LRRFIP1 (LRR binding FLII interacting protein 1) in Equus caballus

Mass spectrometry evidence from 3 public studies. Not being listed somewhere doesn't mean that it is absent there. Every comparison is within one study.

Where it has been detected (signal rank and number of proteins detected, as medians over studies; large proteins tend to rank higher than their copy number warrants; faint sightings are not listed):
myofibroblasts  no. 360 of 3200 (1 study)
right atrium  no. 1900 of 3000 (1 study)
superficial digital flexor tendon  no. 2600 of 4600 (1 study)
deep digital flexor tendon  no. 2600 of 3900 (1 study)
common digital extensor tendon  no. 2700 of 3800 (1 study)